ycgM Putative fumarylacetoacetate hydrolase family protein, Pseudomonas aeruginosa [A0A0H2ZKV0]

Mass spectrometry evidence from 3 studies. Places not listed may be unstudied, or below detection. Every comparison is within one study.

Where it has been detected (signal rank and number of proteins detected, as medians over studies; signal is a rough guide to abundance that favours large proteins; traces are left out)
pellicle biofilm | no. 580 of 1800 (1 study)

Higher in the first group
Pseudomonas aeruginosa PA14 cultures | SsoPox W263I lactonase vs inactive SsoPox 5A8 | 1.7-fold (n=4)
Pseudomonas aeruginosa PA14 cultures | SsoPox W263I plus GcL lactonases vs inactive SsoPox 5A8 | 2.4-fold (n=4)

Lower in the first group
Pseudomonas aeruginosa UCBPP-PA14 cells in MOPS minimal medium | nutrient-replete growth vs 48 h nitrogen starvation | 1.5-fold (n=4)